Proteins photo-crosslinked by an alkyne ursodeoxycholic acid probe in Salmonella Typhimurium 14028s

Ursodeoxycholic acid is the 7-beta epimer of chenodeoxycholic acid and is produced largely by gut bacteria. SPI-1-induced cultures of Salmonella Typhimurium were treated with alk-X-UDCA, a photoaffinity analogue with an alkyne handle. They were then either irradiated with UV light to crosslink the probe to nearby proteins or kept in the dark. Probe-labelled proteins were biotinylated by click chemistry and pulled down with NeutrAvidin, and comparing the two arms highlights crosslinking-dependent targets.

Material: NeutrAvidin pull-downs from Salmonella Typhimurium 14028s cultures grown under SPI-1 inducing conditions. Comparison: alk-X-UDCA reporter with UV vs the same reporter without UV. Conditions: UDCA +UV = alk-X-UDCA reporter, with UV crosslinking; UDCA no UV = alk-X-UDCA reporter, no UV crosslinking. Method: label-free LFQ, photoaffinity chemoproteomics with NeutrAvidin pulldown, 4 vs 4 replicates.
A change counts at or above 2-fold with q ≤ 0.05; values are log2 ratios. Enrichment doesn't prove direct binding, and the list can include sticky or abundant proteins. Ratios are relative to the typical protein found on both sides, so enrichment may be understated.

Of 237 proteins tested, 34 were enriched.

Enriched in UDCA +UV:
Virulence membrane protein PAGC (pagC): +5.5, 4/4 agree; Resistance to complement killing (rcK): +4.7, 4/4 agree; Putative periplasmic protein (ydgA): +3.2, 4/4 agree; Maltoporin (lamB): +3.1, 4/4 agree; 50S ribosomal protein L5 (rplE): +2.1, 4/4 agree; SPI-1 type 3 secretion system translocon protein SctB (sctB1): +2.1, 4/4 agree; Peptidyl-prolyl cis-trans isomerase (fkpA): +2.0, 4/4 agree; Flagellar hook-associated protein 2 (fliD): +2.0, 4/4 agree; Flagellin (fliC): +1.9, 4/4 agree; Cytochrome d terminal oxidase polypeptide subunit I (cydA): +1.9, 4/4 agree; 30S ribosomal protein S1 (rpsA): +1.8, 4/4 agree.
Maltodextrin-binding protein (malE): +1.7, 4/4 agree; Flagellar hook-associated protein FlgL (flgL): +1.6, 4/4 agree; 30S ribosomal protein S4 (rpsD): +1.6, 4/4 agree; Translocation machinery component (sipB): +1.5, 4/4 agree; Flagellin (fljB): +1.5, 4/4 agree; NADH dehydrogenase subunit L (nuoL): +1.5, 4/4 agree; Methyl accepting chemotaxis protein II (cheM): +1.3, 4/4 agree; Putative cytoplasmic protein (yciE): +1.3, 4/4 agree; Protein phosphatase CheZ (cheZ): +1.2, 4/4 agree; sn-glycerol-3-phosphate transporter (glpT): +1.1, 4/4 agree; Putative rhodanese-like sulfurtransferase (yibN): +1.0, 4/4 agree.
Translocation machinery component (sipD): +1.0, 4/4 agree.

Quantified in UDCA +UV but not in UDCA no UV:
5-methylthioadenosine/S-adenosylhomocysteine nucleosidase (pfs): 4/4 replicates; SapA-like protein (STM14_0360): 4/4 replicates; Outer membrane protein W (ompW): 4/4 replicates; Nucleoside permease (nupC): 4/4 replicates; 30S ribosomal protein S13 (rpsM): 4/4 replicates; MltA-interacting protein A (mipA): 4/4 replicates; NADH-quinone oxidoreductase subunit A (nuoA): 4/4 replicates; 30S ribosomal protein S8 (rpsH): 4/4 replicates; Outer membrane porin protein OmpD (ompD): 4/4 replicates; 50S ribosomal protein L28 (rpmB): 4/4 replicates.
Outer membrane porin protein C (ompC): 4/4 replicates.

The outer membrane proteins PagC and Rck, both under control of the PhoP/PhoQ system, lead the list. They are followed by outer membrane porins (LamB, OmpC, OmpD, OmpW), flagellar filament and cap proteins (FliC, FljB, FliD, FlgL) and the translocon proteins SipB and SipD. Several ribosomal proteins are also captured, which may reflect their abundance rather than specific bile acid binding.